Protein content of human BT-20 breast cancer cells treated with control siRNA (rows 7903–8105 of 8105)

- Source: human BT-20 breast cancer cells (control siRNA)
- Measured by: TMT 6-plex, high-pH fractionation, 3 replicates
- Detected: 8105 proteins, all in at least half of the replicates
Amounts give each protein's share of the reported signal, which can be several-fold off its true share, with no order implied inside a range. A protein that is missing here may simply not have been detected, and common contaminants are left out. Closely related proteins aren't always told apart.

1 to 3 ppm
Gene name,Name
AKR1B15,Aldo-keto reductase family 1 member B15
ANTKMT,Adenine nucleotide translocase lysine N-methyltransferase
AP1S3,AP-1 complex subunit sigma-3
AP3B2,AP-3 complex subunit beta-2
AP5B1,AP-5 complex subunit beta-1
APBA1,Amyloid-beta A4 precursor protein-binding family A member 1
APOL3,Apolipoprotein L3
ARL11,ADP-ribosylation factor-like protein 11
ATP6V0A4,V-type proton ATPase 116 kDa subunit a 4
CCNL2,Cyclin-L2
CCT6B,T-complex protein 1 subunit zeta-2
CDC26,Anaphase-promoting complex subunit CDC26
CFAP410,Cilia- and flagella-associated protein 410
CGRRF1,Cell growth regulator with RING finger domain protein 1
CIAO3,Cytosolic iron-sulfur assembly component 3
CREM,cAMP-responsive element modulator
CRIPT,Cysteine-rich PDZ-binding protein
CTSF,Cathepsin F
DCAF16,DDB1- and CUL4-associated factor 16
E2F8,Transcription factor E2F8
EHF,ETS homologous factor
ELOVL1,Very long chain fatty acid elongase 1
F10,Coagulation factor X
FAM193B,Protein FAM193B
FAM50B,Protein FAM50B
FBXL12,F-box/LRR-repeat protein 12
FBXW2,F-box/WD repeat-containing protein 2
FGD1,"FYVE, RhoGEF and PH domain-containing protein 1"
FMNL3,Formin-like protein 3
GDPGP1,GDP-D-glucose phosphorylase 1
GNAZ,Guanine nucleotide-binding protein G(z) subunit alpha
GNG4,Guanine nucleotide-binding protein G(I)/G(S)/G(O) subunit gamma-4
GPNMB,Transmembrane glycoprotein NMB
HDDC3,"Guanosine-3',5'-bis(diphosphate) 3'-pyrophosphohydrolase MESH1"
IFT70B,Intraflagellar transport protein 70B
INPP5D,"Phosphatidylinositol 3,4,5-trisphosphate 5-phosphatase 1"
JADE2,"PHD finger protein 15, isoform CRA_d"
KANSL2,KAT8 regulatory NSL complex subunit 2
KCTD21,BTB/POZ domain-containing protein KCTD21
LARGE1,Xylosyl- and glucuronyltransferase LARGE1
LPIN3,Phosphatidate phosphatase LPIN3
MAPK11,Mitogen-activated protein kinase 11
MFHAS1,Malignant fibrous histiocytoma-amplified sequence 1
MID2,Probable E3 ubiquitin-protein ligase MID2
MKRN3,E3 ubiquitin-protein ligase makorin-3
MSI1,RNA-binding protein Musashi homolog 1
MZT1,Mitotic-spindle organizing protein 1
NET1,Neuroepithelial cell-transforming gene 1 protein
NPHP4,Nephrocystin-4
NPRL3,GATOR1 complex protein NPRL3
OTUD3,OTU domain-containing protein 3
PABPC5,Polyadenylate-binding protein 5
PCBP3,Poly(rC)-binding protein 3
PMS2P11,Putative postmeiotic segregation increased 2-like protein 11
PPCDC,Phosphopantothenoylcysteine decarboxylase
PRXL2C,Peroxiredoxin-like 2C
PYGM,"Glycogen phosphorylase, muscle form"
RAB11FIP4,Rab11 family-interacting protein 4
RABL2A,Rab-like protein 2A
RANBP17,Ran-binding protein 17
RASEF,Ras and EF-hand domain-containing protein
RFX2,DNA-binding protein RFX2
RHPN1,Rhophilin-1
RIC8B,Synembryn-B
RNF146,E3 ubiquitin-protein ligase RNF146
ROR1,Inactive tyrosine-protein kinase transmembrane receptor ROR1
SLC16A2,Monocarboxylate transporter 8
SNX19,Sorting nexin-19
SORCS2,VPS10 domain-containing receptor SorCS2
SPPL3,Signal peptide peptidase-like 3
STC2,Stanniocalcin-2
SUFU,Suppressor of fused homolog
TATDN2,3'-5' RNA nuclease TATDN2
TCHP,Trichoplein keratin filament-binding protein
TMEM106C,Transmembrane protein 106C
TMEM143,Transmembrane protein 143
TMEM184A,Transmembrane protein 184A
TNS1,Tensin-1
TUBA8,Tubulin alpha-8 chain
TYRO3,Tyrosine-protein kinase receptor TYRO3
UBALD1,UBA-like domain-containing protein 1
UBE2J2,Ubiquitin-conjugating enzyme E2 J2
UFD1L,Ubiquitin fusion degradation protein 1 homolog
VCF1,Protein VCF1
VPS13B,Intermembrane lipid transfer protein VPS13B
YAE1,Protein YAE1 homolog
ZC3H12C,Probable ribonuclease ZC3H12C
ZCCHC7,Zinc finger CCHC domain-containing protein 7
ZFHX4,Zinc finger homeobox protein 4
ZNF341,Zinc finger protein 341
ZNF394,Zinc finger protein 394
ZNF407,Zinc finger protein 407
ZNF490,Zinc finger protein 490
ZNF502,Zinc finger protein 502
ZNF528,Zinc finger protein 528
ZNF708,Zinc finger protein 708
ZNF804A,Zinc finger protein 804A
ZNF91,Zinc finger protein 91
ZNHIT1,Zinc finger HIT domain-containing protein 1

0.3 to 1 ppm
Gene,Description
ACSL6,Long-chain-fatty-acid--CoA ligase 6
ALS2CL,ALS2 C-terminal-like protein
ANKRD13D,Ankyrin repeat domain-containing protein 13D
ARL4C,ADP-ribosylation factor-like protein 4C
ATP6V1B1,"V-type proton ATPase subunit B, kidney isoform"
ATP8A1,Phospholipid-transporting ATPase IA
B3GALT4,"Beta-1,3-galactosyltransferase 4"
BRWD3,Bromodomain and WD repeat-containing protein 3
CDK18,Cyclin-dependent kinase 18
COLGALT2,Procollagen galactosyltransferase 2
COMMD3,COMM domain-containing protein 3
COX10,"Protoheme IX farnesyltransferase, mitochondrial"
CRAMP1,Protein cramped-like
CREB3,Cyclic AMP-responsive element-binding protein 3
DLG2,Disks large homolog 2
DNAJC14,DnaJ homolog subfamily C member 14
DNM1,Dynamin-1
E2F3,Transcription factor E2F3
ENOX1,Ecto-NOX disulfide-thiol exchanger 1
ESRRA,Steroid hormone receptor ERR1
EXOC6,Exocyst complex component 6
FAAP100,Fanconi anemia core complex-associated protein 100
GFAP,Glial fibrillary acidic protein
GNB3,Guanine nucleotide-binding protein G(I)/G(S)/G(T) subunit beta-3
HOMER2,Homer protein homolog 2
HOXD4,Homeobox protein Hox-D4
HSPA6,Heat shock 70 kDa protein 6
IFT57,Intraflagellar transport protein 57 homolog
LIMK1,LIM domain kinase 1
LMF1,Lipase maturation factor 1
LPAR2,Lysophosphatidic acid receptor 2
LRP8,Low-density lipoprotein receptor-related protein 8
MAGEA2,Melanoma-associated antigen 2
MAP1A,MAP1 light chain LC2
MAP3K21,Mitogen-activated protein kinase kinase kinase 21
MAP3K3,Mitogen-activated protein kinase kinase kinase 3
MAPRE2,Microtubule-associated protein RP/EB family member 2
MARK4,MAP/microtubule affinity-regulating kinase 4
MFSD14B,Hippocampus abundant transcript-like protein 1
MLLT4,Afadin
MYNN,Myoneurin
NFE2L2,Nuclear factor erythroid 2-related factor 2
NSMF,NMDA receptor synaptonuclear signaling and neuronal migration factor
ORMDL3,ORM1-like protein 3
PAFAH2,"Platelet-activating factor acetylhydrolase 2, cytoplasmic"
PANK1,Pantothenate kinase 1
PCMTD2,Protein-L-isoaspartate O-methyltransferase domain-containing protein 2
PHLDB3,Pleckstrin homology-like domain family B member 3
PHTF2,Protein PHTF2
PIGV,"GPI alpha-1,6-mannosyltransferase 2"
PPIAL4G,Peptidyl-prolyl cis-trans isomerase A-like 4G
PPIAL4H,Peptidyl-prolyl cis-trans isomerase A-like 4H
PROS1,Vitamin K-dependent protein S
PSMG4,Proteasome assembly chaperone 4
RAB28,Ras-related protein Rab-28
RAP2A,Ras-related protein Rap-2a
RBAK,RB-associated KRAB zinc finger protein
RBCK1,RanBP-type and C3HC4-type zinc finger-containing protein 1
RBFOX3,RNA binding protein fox-1 homolog
RTN4RL1,Reticulon-4 receptor-like 1
RUNX3,Runt-related transcription factor 3
RWDD4,RWD domain-containing protein 4
SCNM1,Sodium channel modifier 1
SESN1,Sestrin-1
SHQ1,Protein SHQ1 homolog
SMAD1,Mothers against decapentaplegic homolog 1
SRGAP2C,SLIT-ROBO Rho GTPase-activating protein 2C
SRSF8,Serine/arginine-rich splicing factor 8
TAF1A,TATA box-binding protein-associated factor RNA polymerase I subunit A
TBC1D25,TBC1 domain family member 25
TBL1X,F-box-like/WD repeat-containing protein TBL1X
TFAP2D,Transcription factor AP-2-delta
TFEB,Transcription factor EB
TMEM135,Transmembrane protein 135
TNFRSF10B,Tumor necrosis factor receptor superfamily member 10B
TP53I11,Tumor protein p53-inducible protein 11
TUBB1,Tubulin beta-1 chain
TUBB8,Tubulin beta-8 chain
TUSC1,Tumor suppressor candidate gene 1 protein
UHMK1,Serine/threonine-protein kinase Kist
ZBED4,Zinc finger BED domain-containing protein 4
ZFAND2B,AN1-type zinc finger protein 2B
ZFP3,Zinc finger protein 3 homolog
ZFYVE28,Lateral signaling target protein 2 homolog
ZMYM5,Zinc finger MYM-type protein 5
ZNF414,Zinc finger protein 414
ZNF607,Zinc finger protein 607
ZNF627,Zinc finger protein 627
ZNF691,Zinc finger protein 691
ZNF746,Zinc finger protein 746

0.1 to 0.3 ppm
Symbol,Protein
ACTA1,"Actin, alpha skeletal muscle"
ARMC5,Armadillo repeat-containing protein 5
BCLAF3,BCLAF1 and THRAP3 family member 3
CHST12,Carbohydrate sulfotransferase 12
DAPK1,Death-associated protein kinase 1
EXT1,Exostosin-1
FERRY3,Ferry endosomal RAB5 effector complex subunit 3
MAPK6,Mitogen-activated protein kinase 6
PRICKLE1,Prickle-like protein 1
SNX10,Sorting nexin-10
TKTL2,Transketolase-like protein 2
TXNRD3,Thioredoxin reductase 3
USP27X,Ubiquitin carboxyl-terminal hydrolase 27
ZDHHC17,Palmitoyltransferase ZDHHC17